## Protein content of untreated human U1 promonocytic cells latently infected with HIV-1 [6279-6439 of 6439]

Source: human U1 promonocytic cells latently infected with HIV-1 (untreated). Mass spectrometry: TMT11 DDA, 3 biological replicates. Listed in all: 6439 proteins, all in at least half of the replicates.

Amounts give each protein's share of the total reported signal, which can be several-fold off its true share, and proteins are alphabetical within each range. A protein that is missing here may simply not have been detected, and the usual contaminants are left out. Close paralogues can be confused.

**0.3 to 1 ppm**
ABHD17C Alpha/beta hydrolase domain-containing protein 17C
ABHD5 1-acylglycerol-3-phosphate O-acyltransferase ABHD5
ADGRE2 Adhesion G protein-coupled receptor E2
AFF1 AF4/FMR2 family member 1
ALDH1L1 Cytosolic 10-formyltetrahydrofolate dehydrogenase
ANKRD11 Ankyrin repeat domain-containing protein 11
APBA3 Amyloid-beta A4 precursor protein-binding family A member 3
ARHGAP11A Rho GTPase-activating protein 11A
ARHGAP39 Rho GTPase-activating protein 39
ATG13 Autophagy-related protein 13
ATP1A2 Sodium/potassium-transporting ATPase subunit alpha-2
B3GLCT Beta-1,3-glucosyltransferase
BAHD1 Bromo adjacent homology domain-containing 1 protein
BICD1 Protein bicaudal D homolog 1
C18orf21 UPF0711 protein C18orf21
CD300A CMRF35-like molecule 8
CENPL Centromere protein L
CEP170P1 Cep170-like protein
CEP78 Centrosomal protein of 78 kDa
CIC Protein capicua homolog
CLDND1 Claudin domain-containing protein 1
CLTCL1 Clathrin heavy chain 2
CNOT6L CCR4-NOT transcription complex subunit 6-like
COP1 E3 ubiquitin-protein ligase COP1
CPAP Centrosomal P4.1-associated protein
CPNE8 Copine-8
CRYL1 Lambda-crystallin homolog
CYBRD1 Plasma membrane ascorbate-dependent reductase CYBRD1
DCAF12 DDB1- and CUL4-associated factor 12
DCP1B mRNA-decapping enzyme 1B
DENND1B DENN domain-containing protein 1B
DHRS13 Dehydrogenase/reductase SDR family member 13
DNA2 DNA replication ATP-dependent helicase/nuclease DNA2
DOCK9 Dedicator of cytokinesis protein 9
DONSON Protein downstream neighbor of Son
DPP10 Inactive dipeptidyl peptidase 10
DTWD1 tRNA-uridine aminocarboxypropyltransferase 1
DZIP1 Cilium assembly protein DZIP1
E2F3 Transcription factor E2F3
EAPP E2F-associated phosphoprotein
EIF2AK3 Eukaryotic translation initiation factor 2-alpha kinase 3
EMP3 Epithelial membrane protein 3
EPHX1 Epoxide hydrolase 1
ERCC8 DNA excision repair protein ERCC-8
FAN1 Fanconi-associated nuclease 1
FAR2 Fatty acyl-CoA reductase 2
FBH1 F-box DNA helicase 1
FBXO28 F-box only protein 28
FCER2 Low affinity immunoglobulin epsilon Fc receptor
FERRY3 Ferry endosomal RAB5 effector complex subunit 3
FFAR2 Free fatty acid receptor 2
FHIP1B FHF complex subunit HOOK-interacting protein 1B
FIG4 Polyphosphoinositide phosphatase
GANC Neutral alpha-glucosidase C
GAPT Protein GAPT
GDPGP1 GDP-D-glucose phosphorylase 1
GEN1 Flap endonuclease GEN homolog 1
GIMAP6 GTPase IMAP family member 6
GLIPR1 Glioma pathogenesis-related protein 1
GPANK1 G patch domain and ankyrin repeat-containing protein 1
GRK3 G protein-coupled receptor kinase 3
HSPG2 Basement membrane-specific heparan sulfate proteoglycan core protein
ICAM2 Intercellular adhesion molecule 2
IFT56 Intraflagellar transport protein 56
IFT81 Intraflagellar transport protein 81 homolog
ILRUN Protein ILRUN
L3MBTL2 Lethal(3)malignant brain tumor-like protein 2
LARP1B La-related protein 1B
MAFF Transcription factor MafF
MAP3K3 Mitogen-activated protein kinase kinase kinase 3
MAP3K6 Mitogen-activated protein kinase kinase kinase 6
MAPDA N6-Methyl-AMP deaminase
MAPK8IP3 C-Jun-amino-terminal kinase-interacting protein 3
MCPH1 Microcephalin
MED13L Mediator of RNA polymerase II transcription subunit 13-like
MED7 Mediator of RNA polymerase II transcription subunit 7
MEX3C RNA-binding E3 ubiquitin-protein ligase MEX3C
MOB3B MOB kinase activator 3B
MT-CO1 Cytochrome c oxidase subunit 1
MT1L Metallothionein-1L
NDEL1 Nuclear distribution protein nudE-like 1
NEURL4 Neuralized-like protein 4
NHEJ1 Non-homologous end-joining factor 1
NOTCH1 Neurogenic locus notch homolog protein 1
PACS1 Phosphofurin acidic cluster sorting protein 1
PGS1 CDP-diacylglycerol--glycerol-3-phosphate 3-phosphatidyltransferase, mitochondrial
PHC3 Polyhomeotic-like protein 3
PHKA1 Phosphorylase b kinase regulatory subunit alpha, skeletal muscle isoform
PHLDB1 Pleckstrin homology-like domain family B member 1
PIAS2 E3 SUMO-protein ligase PIAS2
PIP4P2 Type 2 phosphatidylinositol 4,5-bisphosphate 4-phosphatase
PLEKHF1 Pleckstrin homology domain-containing family F member 1
PNPLA2 Patatin-like phospholipase domain-containing protein 2
POM121 Nuclear envelope pore membrane protein POM 121
POMK Protein O-mannose kinase
R3HCC1 R3H and coiled-coil domain-containing protein 1
RAB3IP Rab-3A-interacting protein
RAD51D DNA repair protein RAD51 homolog 4
RAD54B DNA repair and recombination protein RAD54B
RALGAPA1 Ral GTPase-activating protein subunit alpha-1
RAP1B Ras-related protein Rap-1b
RASGRP4 RAS guanyl-releasing protein 4
RBM4B RNA-binding protein 4B
RBSN Rabenosyn-5
RCBTB2 RCC1 and BTB domain-containing protein 2
RETREG2 Reticulophagy regulator 2
RHBDD2 Rhomboid domain-containing protein 2
RINL Ras and Rab interactor-like protein
RRAGD Ras-related GTP-binding protein D
RUNX3 Runt-related transcription factor 3
SCLT1 Sodium channel and clathrin linker 1
SIRT7 NAD-dependent protein deacetylase sirtuin-7
SMYD4 Protein-lysine N-methyltransferase SMYD4
SNTB2 Beta-2-syntrophin
SNX13 Sorting nexin-13
SP4 Transcription factor Sp4
SPATS2 Spermatogenesis-associated serine-rich protein 2
STK17A Serine/threonine-protein kinase 17A
TAB3 TGF-beta-activated kinase 1 and MAP3K7-binding protein 3
TAGAP T-cell activation Rho GTPase-activating protein
TBC1D17 TBC1 domain family member 17
TEFM Transcription elongation factor, mitochondrial
TFCP2L1 Transcription factor CP2-like protein 1
THNSL1 Threonine synthase-like 1
TMCO6 Transmembrane and coiled-coil domain-containing protein 6
TMOD1 Tropomodulin-1
TMUB2 Transmembrane and ubiquitin-like domain-containing protein 2
TNFSF14 Tumor necrosis factor ligand superfamily member 14
TOR2A Torsin-2A
TPST2 Protein-tyrosine sulfotransferase 2
TRIM36 E3 ubiquitin-protein ligase TRIM36
TTPAL Alpha-tocopherol transfer protein-like
U2AF1L4 Splicing factor U2AF 26 kDa subunit
UBE2L5 Ubiquitin-conjugating enzyme E2 L5
UBXN2B UBX domain-containing protein 2B
VCAN Versican core protein
VEZT Vezatin
XPR1 Solute carrier family 53 member 1
ZFYVE27 Protrudin
ZKSCAN8 Zinc finger protein with KRAB and SCAN domains 8
ZMYM1 Zinc finger MYM-type protein 1
ZNF131 Zinc finger protein 131
ZNF593 Zinc finger protein 593
ZNRF1 E3 ubiquitin-protein ligase ZNRF1

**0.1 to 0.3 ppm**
AKAP11 A-kinase anchor protein 11
ANP32CP Putative uncharacterized protein ANP32CP
ASPHD1 Aspartate beta-hydroxylase domain-containing protein 1
BDP1 Transcription factor TFIIIB component B'' homolog
DNAJB4 DnaJ homolog subfamily B member 4
H3C15 Histone H3.2
HPCA Neuron-specific calcium-binding protein hippocalcin
MINDY1 Ubiquitin carboxyl-terminal hydrolase MINDY-1
NAV1 Neuron navigator 1
PFKM ATP-dependent 6-phosphofructokinase, muscle type
PPP1R12B Protein phosphatase 1 regulatory subunit 12B
RAB11FIP2 Rab11 family-interacting protein 2
S100B Protein S100-B
SMAD3 Mothers against decapentaplegic homolog 3
TMEM222 Transmembrane protein 222
TSC22D3 TSC22 domain family protein 3
TYRO3 Tyrosine-protein kinase receptor TYRO3